## adenine phosphoribosyltransferase (ZEAMMB73_Zm00001d030895) in Zea mays

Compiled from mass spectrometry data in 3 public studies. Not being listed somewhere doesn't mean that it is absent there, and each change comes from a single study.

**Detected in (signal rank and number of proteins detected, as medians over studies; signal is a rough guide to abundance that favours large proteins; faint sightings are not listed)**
root — rank 260 of 980 (2 studies, 220 to 300)
leaf — rank 490 of 1500 (1 study)

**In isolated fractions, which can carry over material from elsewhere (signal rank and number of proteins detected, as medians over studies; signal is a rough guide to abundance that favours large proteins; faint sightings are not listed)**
root, soluble fraction — rank 110 of 1100 (1 study)

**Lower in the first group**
PEG osmotic stress vs control in sensitive line [leaves of popcorn maize seedlings of the osmotic-sensitive inbred line 1877-3]: 3.4-fold (n=3)